Alpha-galactosidase (NAGA) in Macaca mulatta

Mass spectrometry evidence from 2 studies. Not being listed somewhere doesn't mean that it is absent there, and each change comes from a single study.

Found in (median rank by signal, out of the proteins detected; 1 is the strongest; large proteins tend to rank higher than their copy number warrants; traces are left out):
• thyroid gland — rank 320 of 5000 (1 study)
• seminal plasma — rank 270 of 1600 (1 study)
• adrenal gland — rank 880 of 7100 (1 study)
• spleen — rank 910 of 6400 (1 study)
• liver — rank 940 of 4900 (1 study)
• cecum — rank 1100 of 6500 (1 study)
• ileocecum — rank 1100 of 5300 (1 study)
• stomach — rank 1300 of 6600 (1 study)
• fallopian tube — rank 1400 of 6400 (1 study)
• pituitary gland — rank 1500 of 7200 (1 study)
• duodenum — rank 1400 of 5900 (1 study)
• facial skin — rank 1100 of 3400 (1 study)
• kidney — rank 1600 of 5900 (1 study)
• thymus — rank 2000 of 6800 (1 study)
• uterus — rank 1700 of 4800 (1 study)
• pancreas — rank 2200 of 5300 (1 study)
• heart — rank 1800 of 3300 (1 study)
• skin of back — rank 2300 of 5300 (1 study)
• ovary — rank 2300 of 4400 (1 study)
• carotid artery — rank 2600 of 4500 (1 study)
• aortic arch — rank 3200 of 4800 (1 study)
• lung — rank 3800 of 6200 (1 study)